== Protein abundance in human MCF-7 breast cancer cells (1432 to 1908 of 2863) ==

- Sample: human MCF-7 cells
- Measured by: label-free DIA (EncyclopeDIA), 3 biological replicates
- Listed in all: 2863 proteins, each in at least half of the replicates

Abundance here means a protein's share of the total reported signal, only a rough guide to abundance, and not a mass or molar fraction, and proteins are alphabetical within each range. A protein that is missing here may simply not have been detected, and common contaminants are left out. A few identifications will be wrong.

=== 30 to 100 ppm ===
gene	protein_id	name
AAAS	Q9NRG9	Aladin
ABHD12	Q8N2K0	Lysophosphatidylserine lipase ABHD12
ABI1	Q8IZP0	Abl interactor 1
ACADM	P11310	Medium-chain specific acyl-CoA dehydrogenase, mitochondrial
ACBD5	Q5T8D3	Acyl-CoA-binding domain-containing protein 5
ACOT9	Q9Y305	Acyl-coenzyme A thioesterase 9, mitochondrial
ACSL4	O60488	Long-chain-fatty-acid--CoA ligase 4
ADAM10	O14672	Disintegrin and metalloproteinase domain-containing protein 10
ADRM1	Q16186	Proteasomal ubiquitin receptor ADRM1
AGR3	Q8TD06	Anterior gradient protein 3
AK3	Q9UIJ7	GTP:AMP phosphotransferase AK3, mitochondrial
AKR1B1	P15121	Aldo-keto reductase family 1 member B1
ALCAM	Q13740	CD166 antigen
ALDH1B1	P30837	Aldehyde dehydrogenase X, mitochondrial
ALDH3A1	P30838	Aldehyde dehydrogenase, dimeric NADP-preferring
ANXA1	P04083	Annexin A1
ANXA6	P08133	Annexin A6
AP1M2	Q9Y6Q5	AP-1 complex subunit mu-2
AP3B1	O00203	AP-3 complex subunit beta-1
APOO	Q9BUR5	MICOS complex subunit MIC26
ARFGAP1	Q8N6T3	ADP-ribosylation factor GTPase-activating protein 1
ARFGAP2	Q8N6H7	ADP-ribosylation factor GTPase-activating protein 2
ASS1	P00966	Argininosuccinate synthase
ATAD2	Q6PL18	ATPase family AAA domain-containing protein 2
ATAD3C	Q5T2N8	ATPase family AAA domain-containing protein 3C
ATL2	Q8NHH9	Atlastin-2
ATL3	Q6DD88	Atlastin-3
ATP13A1	Q9HD20	Endoplasmic reticulum transmembrane helix translocase
ATP2B4	P23634	Plasma membrane calcium-transporting ATPase 4
ATP6V0A1	Q93050	V-type proton ATPase 116 kDa subunit a 1
ATP6V1B1	P15313	V-type proton ATPase subunit B, kidney isoform
ATP6V1G1	O75348	V-type proton ATPase subunit G 1
B2M	P61769	Beta-2-microglobulin
BCAT2	O15382	Branched-chain-amino-acid aminotransferase, mitochondrial
BID	P55957	BH3-interacting domain death agonist
BOP1	Q14137	Ribosome biogenesis protein BOP1
BRAT1	Q6PJG6	Integrator complex assembly factor BRAT1
BRIX1	Q8TDN6	Ribosome biogenesis protein BRX1 homolog
BUD31	P41223	Protein BUD31 homolog
C11orf98	E9PRG8	Uncharacterized protein C11orf98
C12orf57	Q99622	Protein C10
C8orf82	Q6P1X6	UPF0598 protein C8orf82
CAB39	Q9Y376	Calcium-binding protein 39
CAPN2	P17655	Calpain-2 catalytic subunit
CAPS	Q13938	Calcyphosin
CARS1	P49589	Cysteine--tRNA ligase, cytoplasmic
CASP7	P55210	Caspase-7
CCAR1	Q8IX12	Cell division cycle and apoptosis regulator protein 1
CD276	Q5ZPR3	CD276 antigen
CD2AP	Q9Y5K6	CD2-associated protein
CD55	P08174	Complement decay-accelerating factor
CDC5L	Q99459	Cell division cycle 5-like protein
CDK5RAP3	Q96JB5	CDK5 regulatory subunit-associated protein 3
CDV3	Q9UKY7	Protein CDV3 homolog
CEBPB	P17676	CCAAT/enhancer-binding protein beta
CELF1	Q92879	CUGBP Elav-like family member 1
CELF2	O95319	CUGBP Elav-like family member 2
CFL2	Q9Y281	Cofilin-2
CHMP2B	Q9UQN3	Charged multivesicular body protein 2b
CHMP3	Q9Y3E7	Charged multivesicular body protein 3
CHP1	Q99653	Calcineurin B homologous protein 1
CHTOP	Q9Y3Y2	Chromatin target of PRMT1 protein
CLCC1	Q96S66	Chloride channel CLIC-like protein 1
CLIC3	O95833	Chloride intracellular channel protein 3
CLIC4	Q9Y696	Chloride intracellular channel protein 4
CLPB	Q9H078	Mitochondrial disaggregase
CLPTM1	O96005	Putative lipid scramblase CLPTM1
CLPX	O76031	ATP-dependent clpX-like chaperone, mitochondrial
CLUH	O75153	Clustered mitochondria protein homolog
CMAS	Q8NFW8	N-acylneuraminate cytidylyltransferase
CMBL	Q96DG6	Carboxymethylenebutenolidase homolog
CNOT1	A5YKK6	CCR4-NOT transcription complex subunit 1
CNPY3	Q9BT09	Protein canopy homolog 3
COA6	Q5JTJ3	Cytochrome c oxidase assembly factor 6 homolog
COASY	Q13057	Bifunctional coenzyme A synthase
COLGALT1	Q8NBJ5	Procollagen galactosyltransferase 1
COPS8	Q99627	COP9 signalosome complex subunit 8
COTL1	Q14019	Coactosin-like protein
CPD	O75976	Carboxypeptidase D
CRKL	P46109	Crk-like protein
CSK	P41240	Tyrosine-protein kinase CSK
CSNK1A1	P48729	Casein kinase I isoform alpha
CSNK2A2	P19784	Casein kinase II subunit alpha'
CST3	P01034	Cystatin-C
CSTF3	Q12996	Cleavage stimulation factor subunit 3
CTBP2	P56545	C-terminal-binding protein 2
CTNNB1	P35222	Catenin beta-1
CTPS2	Q9NRF8	CTP synthase 2
CTSA	P10619	Lysosomal protective protein
CUL3	Q13618	Cullin-3
CUL4A	Q13619	Cullin-4A
CWF19L1	Q69YN2	CWF19-like protein 1
CYB5R1	Q9UHQ9	NADH-cytochrome b5 reductase 1
CYRIB	Q9NUQ9	CYFIP-related Rac1 interactor B
DBN1	Q16643	Drebrin
DCAF7	P61962	DDB1- and CUL4-associated factor 7
DDTL	A6NHG4	D-dopachrome decarboxylase-like protein
DDX24	Q9GZR7	ATP-dependent RNA helicase DDX24
DDX56	Q9NY93	Probable ATP-dependent RNA helicase DDX56
DFFA	O00273	DNA fragmentation factor subunit alpha
DHRS7B	Q6IAN0	Dehydrogenase/reductase SDR family member 7B
DHX16	O60231	Pre-mRNA-splicing factor ATP-dependent RNA helicase DHX16
DHX30	Q7L2E3	ATP-dependent RNA helicase DHX30
DIDO1	Q9BTC0	Death-inducer obliterator 1
DNAJC2	Q99543	DnaJ homolog subfamily C member 2
DNAJC7	Q99615	DnaJ homolog subfamily C member 7
DPY30	Q9C005	Protein dpy-30 homolog
DSG2	Q14126	Desmoglein-2
DYNC1I2	Q13409	Cytoplasmic dynein 1 intermediate chain 2
DYNLRB1	Q9NP97	Dynein light chain roadblock-type 1
EEF1E1	O43324	Eukaryotic translation elongation factor 1 epsilon-1
EIF1AY	O14602	Eukaryotic translation initiation factor 1A, Y-chromosomal
EIF2B4	Q9UI10	Translation initiation factor eIF2B subunit delta
EIF3G	O75821	Eukaryotic translation initiation factor 3 subunit G
EIF3H	O15372	Eukaryotic translation initiation factor 3 subunit H
EIF3J	O75822	Eukaryotic translation initiation factor 3 subunit J
ELP1	O95163	Elongator complex protein 1
ENO2	P09104	Gamma-enolase
EPB41L1	Q9H4G0	Band 4.1-like protein 1
EPB41L2	O43491	Band 4.1-like protein 2
ERAP1	Q9NZ08	Endoplasmic reticulum aminopeptidase 1
ERLIN2	O94905	Erlin-2
EXOC4	Q96A65	Exocyst complex component 4
EXOSC2	Q13868	Exosome complex component RRP4
EXOSC4	Q9NPD3	Exosome complex component RRP41
EXOSC9	Q06265	Exosome complex component RRP45
FABP5	Q01469	Fatty acid-binding protein 5
FAM50A	Q14320	Protein FAM50A
FBXO22	Q8NEZ5	F-box only protein 22
FDX1	P10109	Adrenodoxin, mitochondrial
FKBP15	Q5T1M5	FK506-binding protein 15
FKBP5	Q13451	Peptidyl-prolyl cis-trans isomerase FKBP5
FLOT2	Q14254	Flotillin-2
FLYWCH2	Q96CP2	FLYWCH family member 2
FSCN1	Q16658	Fascin
FUT8	Q9BYC5	Alpha-(1,6)-fucosyltransferase
FYCO1	Q9BQS8	FYVE and coiled-coil domain-containing protein 1
G3BP2	Q9UN86	Ras GTPase-activating protein-binding protein 2
GALNT2	Q10471	Polypeptide N-acetylgalactosaminyltransferase 2
GATA3	P23771	Trans-acting T-cell-specific transcription factor GATA-3
GATAD2B	Q8WXI9	Transcriptional repressor p66-beta
GBA1	P04062	Lysosomal acid glucosylceramidase
GCLM	P48507	Glutamate--cysteine ligase regulatory subunit
GIGYF2	Q6Y7W6	GRB10-interacting GYF protein 2
GLS	O94925	Glutaminase kidney isoform, mitochondrial
GMFB	P60983	Glia maturation factor beta
GMPPB	Q9Y5P6	Mannose-1-phosphate guanylyltransferase catalytic subunit beta
GMPR2	Q9P2T1	GMP reductase 2
GNL1	P36915	Guanine nucleotide-binding protein-like 1
GNL3	Q9BVP2	Guanine nucleotide-binding protein-like 3
GOLGA2	Q08379	Golgin subfamily A member 2
GOLGB1	Q14789	Golgin subfamily B member 1
GRWD1	Q9BQ67	Glutamate-rich WD repeat-containing protein 1
GSS	P48637	Glutathione synthetase
GTF3C3	Q9Y5Q9	General transcription factor 3C polypeptide 3
GTF3C5	Q9Y5Q8	General transcription factor 3C polypeptide 5
HARS2	P49590	Histidine--tRNA ligase, mitochondrial
HEATR1	Q9H583	HEAT repeat-containing protein 1
HEBP1	Q9NRV9	Heme-binding protein 1
HGH1	Q9BTY7	Protein HGH1 homolog
HIBCH	Q6NVY1	3-hydroxyisobutyryl-CoA hydrolase, mitochondrial
HLA-B	P01889	HLA class I histocompatibility antigen, B alpha chain
HLA-C	P10321	HLA class I histocompatibility antigen, C alpha chain
HSD17B12	Q53GQ0	Very-long-chain 3-oxoacyl-CoA reductase
IDE	P14735	Insulin-degrading enzyme
IDH3B	O43837	Isocitrate dehydrogenase [NAD] subunit beta, mitochondrial
IDH3G	P51553	Isocitrate dehydrogenase [NAD] subunit gamma, mitochondrial
IGF1R	P08069	Insulin-like growth factor 1 receptor
IGF2R	P11717	Cation-independent mannose-6-phosphate receptor
IGSF1	Q8N6C5	Immunoglobulin superfamily member 1
IK	Q13123	Protein Red
IMPDH1	P20839	Inosine-5'-monophosphate dehydrogenase 1
INPP4B	O15327	Inositol polyphosphate 4-phosphatase type II
ISG15	P05161	Ubiquitin-like protein ISG15
ISYNA1	Q9NPH2	Inositol-3-phosphate synthase 1
ITGB4	P16144	Integrin beta-4
KIFBP	Q96EK5	KIF-binding protein
KLC2	Q9H0B6	Kinesin light chain 2
KPNA6	O60684	Importin subunit alpha-7
KTN1	Q86UP2	Kinectin
LACTB	P83111	Serine beta-lactamase-like protein LACTB, mitochondrial
LAD1	O00515	Ladinin-1
LAGE3	Q14657	EKC/KEOPS complex subunit LAGE3
LAMP2	P13473	Lysosome-associated membrane glycoprotein 2
LDHB	P07195	L-lactate dehydrogenase B chain
LEMD2	Q8NC56	LEM domain-containing protein 2
LPP	Q93052	Lipoma-preferred partner
LRPAP1	P30533	Alpha-2-macroglobulin receptor-associated protein
LUC7L3	O95232	Luc7-like protein 3
M6PR	P20645	Cation-dependent mannose-6-phosphate receptor
MACF1	Q9UPN3	Microtubule-actin cross-linking factor 1, isoforms 1/2/3/4/5
MACROH2A2	Q9P0M6	Core histone macro-H2A.2
MAGED2	Q9UNF1	Melanoma-associated antigen D2
MAN2B1	O00754	Lysosomal alpha-mannosidase
MAP2K2	P36507	Dual specificity mitogen-activated protein kinase kinase 2
MAP7	Q14244	Ensconsin
MAPK1	P28482	Mitogen-activated protein kinase 1
MARCKSL1	P49006	MARCKS-related protein
METAP1	P53582	Methionine aminopeptidase 1
METAP2	P50579	Methionine aminopeptidase 2
MIX23	Q4VC31	Protein MIX23
MMAB	Q96EY8	Corrinoid adenosyltransferase MMAB
MMS19	Q96T76	MMS19 nucleotide excision repair protein homolog
MOB1B	Q7L9L4	MOB kinase activator 1B
MOV10	Q9HCE1	Helicase MOV-10
MPG	P29372	DNA-3-methyladenine glycosylase
MPST	P25325	3-mercaptopyruvate sulfurtransferase
MRE11	P49959	Double-strand break repair protein MRE11
MRGBP	Q9NV56	MRG/MORF4L-binding protein
MRI1	Q9BV20	Methylthioribose-1-phosphate isomerase
MRPL15	Q9P015	Large ribosomal subunit protein uL15m
MRPL19	P49406	Large ribosomal subunit protein bL19m
MRPL21	Q7Z2W9	Large ribosomal subunit protein bL21m
MRPL23	Q16540	Large ribosomal subunit protein uL23m
MRPL39	Q9NYK5	Large ribosomal subunit protein mL39
MRPL43	Q8N983	Large ribosomal subunit protein mL43
MRPL44	Q9H9J2	Large ribosomal subunit protein mL44
MRPS22	P82650	Small ribosomal subunit protein mS22
MRPS27	Q92552	Small ribosomal subunit protein mS27
MRPS7	Q9Y2R9	Small ribosomal subunit protein uS7m
MRRF	Q96E11	Ribosome-recycling factor, mitochondrial
MSN	P26038	Moesin
MTA2	O94776	Metastasis-associated protein MTA2
MTHFD2	P13995	Bifunctional methylenetetrahydrofolate dehydrogenase/cyclohydrolase, mitochondrial
MTX1	Q13505	Metaxin-1
MTX2	O75431	Metaxin-2
MUC1	P15941	Mucin-1
NAA50	Q9GZZ1	N-alpha-acetyltransferase 50
NCAPG	Q9BPX3	Condensin complex subunit 3
NCAPH	Q15003	Condensin complex subunit 2
NDRG1	Q92597	Protein NDRG1
NDUFA12	Q9UI09	NADH dehydrogenase [ubiquinone] 1 alpha subcomplex subunit 12
NDUFAF2	Q8N183	NADH dehydrogenase [ubiquinone] 1 alpha subcomplex assembly factor 2
NDUFS5	O43920	NADH dehydrogenase [ubiquinone] iron-sulfur protein 5
NDUFS6	O75380	NADH dehydrogenase [ubiquinone] iron-sulfur protein 6, mitochondrial
NDUFS7	O75251	NADH dehydrogenase [ubiquinone] iron-sulfur protein 7, mitochondrial
NELFA	Q9H3P2	Negative elongation factor A
NELFB	Q8WX92	Negative elongation factor B
NELFE	P18615	Negative elongation factor E
NENF	Q9UMX5	Neudesin
NIP7	Q9Y221	60S ribosome subunit biogenesis protein NIP7 homolog
NIPSNAP2	O75323	Protein NipSnap homolog 2
NLE1	Q9NVX2	Notchless protein homolog 1
NME3	Q13232	Nucleoside diphosphate kinase 3
NOP9	Q86U38	Nucleolar protein 9
NRBP1	Q9UHY1	Nuclear receptor-binding protein
NRDC	O43847	Nardilysin
NSA2	O95478	Ribosome biogenesis protein NSA2 homolog
NTPCR	Q9BSD7	Cancer-related nucleoside-triphosphatase
NUCB2	P80303	Nucleobindin-2
NUDCD1	Q96RS6	NudC domain-containing protein 1
NUDCD2	Q8WVJ2	NudC domain-containing protein 2
NUP133	Q8WUM0	Nuclear pore complex protein Nup133
NUP153	P49790	Nuclear pore complex protein Nup153
NUP214	P35658	Nuclear pore complex protein Nup214
NUP35	Q8NFH5	Nucleoporin NUP35
NUP88	Q99567	Nuclear pore complex protein Nup88
NUP98	P52948	Nuclear pore complex protein Nup98-Nup96
OCIAD2	Q56VL3	OCIA domain-containing protein 2
OSBP	P22059	Oxysterol-binding protein 1
OSBPL8	Q9BZF1	Oxysterol-binding protein-related protein 8
OVCA2	Q8WZ82	Esterase OVCA2
P4HA1	P13674	Prolyl 4-hydroxylase subunit alpha-1
PAF1	Q8N7H5	RNA polymerase II-associated factor 1 homolog
PAIP1	Q9H074	Polyadenylate-binding protein-interacting protein 1
PAK3	O75914	Serine/threonine-protein kinase PAK 3
PAWR	Q96IZ0	PRKC apoptosis WT1 regulator protein
PAXX	Q9BUH6	Protein PAXX
PCNP	Q8WW12	PEST proteolytic signal-containing nuclear protein
PDCD11	Q14690	Protein RRP5 homolog
PDCL3	Q9H2J4	Phosducin-like protein 3
PDE12	Q6L8Q7	2',5'-phosphodiesterase 12
PDLIM5	Q96HC4	PDZ and LIM domain protein 5
PDS5B	Q9NTI5	Sister chromatid cohesion protein PDS5 homolog B
PEF1	Q9UBV8	Peflin
PELP1	Q8IZL8	Proline-, glutamic acid- and leucine-rich protein 1
PEPD	P12955	Xaa-Pro dipeptidase
PES1	O00541	Pescadillo homolog
PFDN1	O60925	Prefoldin subunit 1
PFDN5	Q99471	Prefoldin subunit 5
PGM3	O95394	Phosphoacetylglucosamine mutase
PGP	A6NDG6	Glycerol-3-phosphate phosphatase
PGRMC2	O15173	Membrane-associated progesterone receptor component 2
PHF5A	Q7RTV0	PHD finger-like domain-containing protein 5A
PHIP	Q8WWQ0	PH-interacting protein
PICALM	Q13492	Phosphatidylinositol-binding clathrin assembly protein
PIP4K2C	Q8TBX8	Phosphatidylinositol 5-phosphate 4-kinase type-2 gamma
PLAA	Q9Y263	Phospholipase A-2-activating protein
PLOD1	Q02809	Procollagen-lysine,2-oxoglutarate 5-dioxygenase 1
PLP2	Q04941	Proteolipid protein 2
PLS1	Q14651	Plastin-1
PMM2	O15305	Phosphomannomutase 2
PMVK	Q15126	Phosphomevalonate kinase
PNO1	Q9NRX1	RNA-binding protein PNO1
PNPO	Q9NVS9	Pyridoxine-5'-phosphate oxidase
PNPT1	Q8TCS8	Polyribonucleotide nucleotidyltransferase 1, mitochondrial
POLDIP3	Q9BY77	Polymerase delta-interacting protein 3
POLR1C	O15160	DNA-directed RNA polymerases I and III subunit RPAC1
POLR2A	P24928	DNA-directed RNA polymerase II subunit RPB1
POLR2B	P30876	DNA-directed RNA polymerase II subunit RPB2
POLR2C	P19387	DNA-directed RNA polymerase II subunit RPB3
POLR2H	P52434	DNA-directed RNA polymerases I, II, and III subunit RPABC3
POP1	Q99575	Ribonucleases P/MRP protein subunit POP1
PPAT	Q06203	Amidophosphoribosyltransferase
PPID	Q08752	Peptidyl-prolyl cis-trans isomerase D
PPIG	Q13427	Peptidyl-prolyl cis-trans isomerase G
PPP2R5C	Q13362	Serine/threonine-protein phosphatase 2A 56 kDa regulatory subunit gamma isoform
PPP2R5E	Q16537	Serine/threonine-protein phosphatase 2A 56 kDa regulatory subunit epsilon isoform
PPP4C	P60510	Serine/threonine-protein phosphatase 4 catalytic subunit
PPP6C	O00743	Serine/threonine-protein phosphatase 6 catalytic subunit
PQBP1	O60828	Polyglutamine-binding protein 1
PRKACA	P17612	cAMP-dependent protein kinase catalytic subunit alpha
PRKCD	Q05655	Protein kinase C delta type
PRKRA	O75569	Interferon-inducible double-stranded RNA-dependent protein kinase activator A
PRMT3	O60678	Protein arginine N-methyltransferase 3
PRPF3	O43395	U4/U6 small nuclear ribonucleoprotein Prp3
PRPF31	Q8WWY3	U4/U6 small nuclear ribonucleoprotein Prp31
PRPS1	P60891	Ribose-phosphate pyrophosphokinase 1
PRPSAP1	Q14558	Phosphoribosyl pyrophosphate synthase-associated protein 1
PRXL2A	Q9BRX8	Peroxiredoxin-like 2A
PSAT1	Q9Y617	Phosphoserine aminotransferase
PSIP1	O75475	PC4 and SFRS1-interacting protein
PSMG1	O95456	Proteasome assembly chaperone 1
PTMA	P06454	Prothymosin alpha
PTPMT1	Q8WUK0	Phosphatidylglycerophosphatase and protein-tyrosine phosphatase 1
PURB	Q96QR8	Transcriptional regulator protein Pur-beta
PWP2	Q15269	Periodic tryptophan protein 2 homolog
PYCR3	Q53H96	Pyrroline-5-carboxylate reductase 3
RAB31	Q13636	Ras-related protein Rab-31
RAB5C	P51148	Ras-related protein Rab-5C
RAB8A	P61006	Ras-related protein Rab-8A
RAB9A	P51151	Ras-related protein Rab-9A
RABGAP1	Q9Y3P9	Rab GTPase-activating protein 1
RABL6	Q3YEC7	Rab-like protein 6
RAD21	O60216	Double-strand-break repair protein rad21 homolog
RAD50	Q92878	DNA repair protein RAD50
RALA	P11233	Ras-related protein Ral-A
RAP2C	Q9Y3L5	Ras-related protein Rap-2c
RBBP4	Q09028	Histone-binding protein RBBP4
RBBP5	Q15291	Retinoblastoma-binding protein 5
RBM12B	Q8IXT5	RNA-binding protein 12B
RBM15	Q96T37	RNA-binding protein 15
RBM28	Q9NW13	RNA-binding protein 28
RBM42	Q9BTD8	RNA-binding protein 42
RBM47	A0AV96	RNA-binding protein 47
RCOR1	Q9UKL0	REST corepressor 1
RDH13	Q8NBN7	Retinol dehydrogenase 13
RECQL	P46063	ATP-dependent DNA helicase Q1
REEP5	Q00765	Receptor expression-enhancing protein 5
RFC4	P35249	Replication factor C subunit 4
RGPD3	A6NKT7	RanBP2-like and GRIP domain-containing protein 3
RHOB	P62745	Rho-related GTP-binding protein RhoB
RPF2	Q9H7B2	Ribosome production factor 2 homolog
RPRD1B	Q9NQG5	Regulation of nuclear pre-mRNA domain-containing protein 1B
RRP12	Q5JTH9	RRP12-like protein
RRP1B	Q14684	Ribosomal RNA processing protein 1 homolog B
RTCA	O00442	RNA 3'-terminal phosphate cyclase
RTF2	Q9BY42	Replication termination factor 2
RUFY1	Q96T51	RUN and FYVE domain-containing protein 1
S100A16	Q96FQ6	Protein S100-A16
SACM1L	Q9NTJ5	Phosphatidylinositol-3-phosphatase SAC1
SAFB2	Q14151	Scaffold attachment factor B2
SARS2	Q9NP81	Serine--tRNA ligase, mitochondrial
SCARB2	Q14108	Lysosome membrane protein 2
SCCPDH	Q8NBX0	Saccharopine dehydrogenase-like oxidoreductase
SEC11A	P67812	Signal peptidase complex catalytic subunit SEC11A
SEC23IP	Q9Y6Y8	SEC23-interacting protein
SEC24A	O95486	Protein transport protein Sec24A
SEC61A1	P61619	Protein transport protein Sec61 subunit alpha isoform 1
SEC61B	P60468	Protein transport protein Sec61 subunit beta
SEC63	Q9UGP8	Translocation protein SEC63 homolog
SEH1L	Q96EE3	Nucleoporin SEH1
SELENOF	O60613	Selenoprotein F
SEPTIN11	Q9NVA2	Septin-11
SERPINB1	P30740	Leukocyte elastase inhibitor
SF3B5	Q9BWJ5	Splicing factor 3B subunit 5
SH3GL1	Q99961	Endophilin-A2
SKIC2	Q15477	Superkiller complex protein 2
SKIC8	Q9GZS3	Superkiller complex protein 8
SLC25A11	Q02978	Mitochondrial 2-oxoglutarate/malate carrier protein
SLC25A4	P12235	ADP/ATP translocase 1
SLC27A4	Q6P1M0	Long-chain fatty acid transport protein 4
SLC35B2	Q8TB61	Adenosine 3'-phospho 5'-phosphosulfate transporter 1
SLC44A1	Q8WWI5	Choline transporter-like protein 1
SLC7A5	Q01650	Large neutral amino acids transporter small subunit 1
SMAD9	O15198	Mothers against decapentaplegic homolog 9
SMARCA4	P51532	SWI/SNF-related matrix-associated actin-dependent regulator of chromatin subfamily A member 4
SMC2	O95347	Structural maintenance of chromosomes protein 2
SMCHD1	A6NHR9	Structural maintenance of chromosomes flexible hinge domain-containing protein 1
SMS	P52788	Spermine synthase
SNAP29	O95721	Synaptosomal-associated protein 29
SNRNP40	Q96DI7	U5 small nuclear ribonucleoprotein 40 kDa protein
SNX5	Q9Y5X3	Sorting nexin-5
SOD1	P00441	Superoxide dismutase [Cu-Zn]
SPATS2L	Q9NUQ6	SPATS2-like protein
SPINT2	O43291	Kunitz-type protease inhibitor 2
SPRYD4	Q8WW59	SPRY domain-containing protein 4
SPTLC1	O15269	Serine palmitoyltransferase 1
SRPK1	Q96SB4	SRSF protein kinase 1
SRPK2	P78362	SRSF protein kinase 2
SRPRA	P08240	Signal recognition particle receptor subunit alpha
SRSF11	Q05519	Serine/arginine-rich splicing factor 11
SSR1	P43307	Translocon-associated protein subunit alpha
STAMBP	O95630	STAM-binding protein
STAT3	P40763	Signal transducer and activator of transcription 3
STK25	O00506	Serine/threonine-protein kinase 25
STK26	Q9P289	Serine/threonine-protein kinase 26
STX12	Q86Y82	Syntaxin-12
STX16	O14662	Syntaxin-16
STXBP2	Q15833	Syntaxin-binding protein 2
SUMF2	Q8NBJ7	Inactive C-alpha-formylglycine-generating enzyme 2
SYAP1	Q96A49	Synapse-associated protein 1
SYNJ2BP	P57105	Synaptojanin-2-binding protein
TBCD	Q9BTW9	Tubulin-specific chaperone D
TBCE	Q15813	Tubulin-specific chaperone E
TCF25	Q9BQ70	Ribosome quality control complex subunit TCF25
TERF2IP	Q9NYB0	Telomeric repeat-binding factor 2-interacting protein 1
TEX264	Q9Y6I9	Testis-expressed protein 264
TFAM	Q00059	Transcription factor A, mitochondrial
TFF1	P04155	Trefoil factor 1
THUMPD1	Q9NXG2	THUMP domain-containing protein 1
TIGAR	Q9NQ88	Fructose-2,6-bisphosphatase TIGAR
TIMM8A	O60220	Mitochondrial import inner membrane translocase subunit Tim8 A
TIMM9	Q9Y5J7	Mitochondrial import inner membrane translocase subunit Tim9
TJP2	Q9UDY2	Tight junction protein 2
TM9SF3	Q9HD45	Transmembrane 9 superfamily member 3
TMCO1	Q9UM00	Calcium load-activated calcium channel
TMED2	Q15363	Transmembrane emp24 domain-containing protein 2
TMED7	Q9Y3B3	Transmembrane emp24 domain-containing protein 7
TMEM214	Q6NUQ4	Transmembrane protein 214
TMT1A	Q9H8H3	Thiol S-methyltransferase TMT1A
TNKS1BP1	Q9C0C2	182 kDa tankyrase-1-binding protein
TNPO3	Q9Y5L0	Transportin-3
TOMM22	Q9NS69	Mitochondrial import receptor subunit TOM22 homolog
TOMM6	Q96B49	Mitochondrial import receptor subunit TOM6 homolog
TOP2B	Q02880	DNA topoisomerase 2-beta
TP53BP1	Q12888	TP53-binding protein 1
TPM1	P09493	Tropomyosin alpha-1 chain
TRAPPC3	O43617	Trafficking protein particle complex subunit 3
TRIP12	Q14669	E3 ubiquitin-protein ligase TRIP12
TRMT10C	Q7L0Y3	tRNA methyltransferase 10 homolog C
TSPYL5	Q86VY4	Testis-specific Y-encoded-like protein 5
TUBB2A	Q13885	Tubulin beta-2A chain
TXNDC12	O95881	Thioredoxin domain-containing protein 12
TXNL1	O43396	Thioredoxin-like protein 1
U2SURP	O15042	U2 snRNP-associated SURP motif-containing protein
UBE2L3	P68036	Ubiquitin-conjugating enzyme E2 L3
UBE2O	Q9C0C9	(E3-independent) E2 ubiquitin-conjugating enzyme
UBE2V2	Q15819	Ubiquitin-conjugating enzyme E2 variant 2
UBE2Z	Q9H832	Ubiquitin-conjugating enzyme E2 Z
UBL4A	P11441	Ubiquitin-like protein 4A
UBL5	Q9BZL1	Ubiquitin-like protein 5
UBLCP1	Q8WVY7	Ubiquitin-like domain-containing CTD phosphatase 1
UBXN1	Q04323	UBX domain-containing protein 1
UCHL3	P15374	Ubiquitin carboxyl-terminal hydrolase isozyme L3
UMPS	P11172	Uridine 5'-monophosphate synthase
USP10	Q14694	Ubiquitin carboxyl-terminal hydrolase 10
UTP18	Q9Y5J1	U3 small nucleolar RNA-associated protein 18 homolog
VAMP8	Q9BV40	Vesicle-associated membrane protein 8
VAV2	P52735	Guanine nucleotide exchange factor VAV2
VPS26A	O75436	Vacuolar protein sorting-associated protein 26A
VPS29	Q9UBQ0	Vacuolar protein sorting-associated protein 29
VPS4B	O75351	Vacuolar protein sorting-associated protein 4B
WBP11	Q9Y2W2	WW domain-binding protein 11
WDR12	Q9GZL7	Ribosome biogenesis protein WDR12
WDR18	Q9BV38	WD repeat-containing protein 18
WDR43	Q15061	WD repeat-containing protein 43
WFS1	O76024	Wolframin
XPNPEP1	Q9NQW7	Xaa-Pro aminopeptidase 1
XPO7	Q9UIA9	Exportin-7
XRCC1	P18887	DNA repair protein XRCC1
YARS2	Q9Y2Z4	Tyrosine--tRNA ligase, mitochondrial
YTHDF3	Q7Z739	YTH domain-containing family protein 3
ZC3H15	Q8WU90	Zinc finger CCCH domain-containing protein 15
ZNF207	O43670	BUB3-interacting and GLEBS motif-containing protein ZNF207
ZNF326	Q5BKZ1	DBIRD complex subunit ZNF326
ZNF428	Q96B54	Zinc finger protein 428